**KDM8, Bifunctional peptidase and arginyl-hydroxylase JMJD5, Homo sapiens [Q8N371]**

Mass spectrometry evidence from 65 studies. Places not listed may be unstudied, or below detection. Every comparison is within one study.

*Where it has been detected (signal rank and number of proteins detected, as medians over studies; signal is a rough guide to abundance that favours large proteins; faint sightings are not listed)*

• germinal vesicle oocytes; rank 1500 of 6000 (1 study)
• 2-cell embryo; rank 1700 of 6100 (1 study)
• HepG2 cells; rank 3400 of 8200 (3 studies, 3400 to 5300)
• blastocyst; rank 2900 of 5800 (1 study)
• gastric cancer cell lines; rank 3400 of 7500 (1 study)
• MOLT-4 cells; rank 3200 of 6100 (1 study)
• Jurkat cells; rank 3600 of 6600 (4 studies, 2200 to 5000)
• stem cell-derived cerebral organoids; rank 3400 of 5600 (1 study)
• MAST109 cells; rank 4500 of 8700 (1 study)
• HEK293 cells; rank 4700 of 8500 (6 studies, 3300 to 5700)
• JeKo-1 cells; rank 3800 of 5500 (1 study)
• Mast97 cells; rank 4800 of 8700 (1 study)
• induced neurons; rank 4800 of 8700 (2 studies, 3100 to 6600)
• Flp-In T-REx 293 cells; rank 4900 of 8300 (1 study)
• MV4-11 cells; rank 4600 of 7400 (1 study)
• lymphoma cell lines; rank 5300 of 9100 (1 study)
• D283 Med cells; rank 5500 of 9600 (1 study)
• KCNR cells; rank 5200 of 8700 (1 study)
• medulloblastoma; rank 5100 of 8200 (1 study)
• medulloblastoma tumor; rank 5200 of 8300 (1 study)
• hESC-derived organoids; rank 4800 of 7200 (1 study)
• mobilized peripheral blood CD34+ cells; rank 5200 of 8300 (1 study)
• HEK293 Flp-In cells; rank 5400 of 8400 (1 study)
• induced pluripotent stem cells; rank 5500 of 8700 (4 studies, 2800 to 6600)
• HEK293T cells; rank 5300 of 8100 (7 studies, 2200 to 6800)
• embryoid bodies; rank 6000 of 9500 (1 study)
• Merkel cell carcinoma xenograft tumor (Homo sapiens with Mus musculus); rank 6300 of 11000 (1 study)
• SH-SY5Y cells; rank 5700 of 8700 (3 studies, 3300 to 5800)
• 1321N1 cells; rank 6400 of 11000 (1 study)
• U2OS cells; rank 5900 of 8700 (1 study)
• Huh7 cells; rank 6500 of 9800 (3 studies, 4100 to 7400)
• iPSC-derived cardiomyocytes; rank 6900 of 11000 (1 study)
• NCI-H660 cells; rank 6500 of 9500 (1 study)
• MDA-MB-468 cells; rank 7100 of 11000 (1 study)

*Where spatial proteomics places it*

• cytosol, including cytoskeleton (UniProt gives nucleus and chromosome); HCC827 cells
• nucleus; NCI-H2009 cells
• cytosol (UniProt gives nucleus and chromosome); HEK293 cells

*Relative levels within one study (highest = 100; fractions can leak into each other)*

• MDA-MB-453 cells 100, MDA-MB-231 cells 88, BT-549 cells 80, SUM185PE cells 65, down to MDA-MB-468 cells 55
• HuH-6 cells 100, HepG2 cells 90, Huh7 cells 52, PLC/PRF/5 cells 51, down to SNU-387 cells 14
• Huh-6 cells 100, HepG2 cells 89, Huh7 cells 51, PLC/PRF/5 cells 50, down to SNU-387 cells 13

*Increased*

• human cultured cells; cysteine vs untreated: 1.9x (n=3)
• human HEK293T cells; chronic heat stress 39 °C for 1 day vs 37 °C, Hsp90α knockout: 1.9x (n=3)
• human HEK293T cells; chronic heat stress 39 °C for 4 days vs 37 °C, Hsp90α knockout: 1.6x (n=3)
• human HEK293T cells; ATP5PD knockout vs wild type: 1.7x (n=3)
• H9 human embryonic stem cells differentiating into induced neurons by NGN2 induction; day 4 vs day 0 of neuronal differentiation: 1.3x (n=2)
• human induced pluripotent stem cells 201B7 vs human dermal fibroblasts HDF1388 in culture; iPSC 201B7 vs parental dermal fibroblasts: 2x (n=3)
• human OCI-Ly8 diffuse large B cell lymphoma cells; DOT1L inhibitor plus EZH2 inhibitor vs DMSO: 1.5x (n=4)
• human RWPE-1 benign prostate epithelial cells; KSFM vs MEM culture medium in RWPE-1 cells: 1.5x (n=3)
• human pluripotent stem cells differentiating into cerebral organoids; 4 days vs 0 min of differentiation: 1.3x (n=4)
• human pluripotent stem cells differentiating into cerebral organoids; 8 days vs 0 min of differentiation: 1.4x (n=4)

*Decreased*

• human 22Rv1 prostate cancer cells vs human RWPE-1 benign prostate epithelial cells; 22Rv1 prostate cancer cells vs benign RWPE-1 cells, both in MEM: 2.8x (n=3)
• human HEK293T cells; FOXRED1 knockout vs wild type: 1.8x (n=3)
• human HEK293T cells; NDUFAF1 knockout vs wild type: 1.9x (n=3)
• human HepG2 cells; JMJD5 knockout vs wild type: quantified only in wild type (n=3)
• human HepG2 cells; JMJD5 (KDM8) knockout vs wild type: quantified only in wild type (n=3)
• NP-40-soluble fraction of human IMR90 lung fibroblasts; replicative senescent vs proliferative: 1.7x (n=4)
• proliferative early-passage human IMR90 lung fibroblasts; DMAG-17 (3 days) vs untreated: 1.7x (n=3)
• human iPSC-derived cells carrying doxycycline-inducible NGN2, cultured feeder-free; day 14 of neuronal induction vs undifferentiated iPSCs: 1.7x (n=3)
• human induced pluripotent stem cells differentiated into keratinocytes in culture; day 17 of differentiation vs day 0: 2x (n=5)
• human KOLF2.1J iPSCs differentiated into neurons in culture; day 28 of neuronal differentiation vs undifferentiated iPSCs: 1.8x (n=5)
• human Ff-I01 iPSCs differentiated into hepatocyte-like cells in 2D culture; day 7 of differentiation vs day 0 iPSCs: 1.8x (n=3)
• human Ff-I01 iPSCs differentiated into hepatocyte-like cells in 2D culture; day 9 of differentiation vs day 0 iPSCs: 1.6x (n=3)
• human Ff-I01 iPSCs differentiated into hepatocyte-like cells in 2D culture; day 11 of differentiation vs day 0 iPSCs: 1.5x (n=3)
• human Ff-I01 iPSCs differentiated into hepatocyte-like cells in 2D culture; day 13 of differentiation vs day 0 iPSCs: 1.6x (n=3)
• human MDA-MB-231 breast cancer cells; palbociclib (7 days) vs DMSO, in serum-containing medium: 1.5x (n=2)
• human MDA-MB-231 breast cancer cells; palbociclib (7 days) vs DMSO, serum-free medium for the last 24 h: 1.4x (n=3)
• human PC3 prostate cancer cells vs human RWPE-1 benign prostate epithelial cells; PC3 prostate cancer cells vs benign RWPE-1 cells, both in MEM: 2.1x (n=3)
• human PSN1 pancreatic cancer cells; JNJ-64619178 plus indisulam (96 h) vs DMSO: 1.6x (n=8)
• in vitro differentiated human SGBS adipocytes; 10 µM TCBPA vs DMSO (8 days): 1.9x (n=4)
• human U937 promonocytic cells; DON plus prostratin vs untreated: 1.4x (n=3)

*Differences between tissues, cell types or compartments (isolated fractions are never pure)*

• Homo sapiens CD4+ T cells; nucleus vs cytosol, resting cells: 7.9x lower (n=3)
• Homo sapiens CD4+ T cells; membrane/organelle fraction vs cytosol, resting cells: 4.2x lower (n=3)
• Homo sapiens; HepG2 cells vs PH5CH hepatocytes: 2.5x higher (n=3)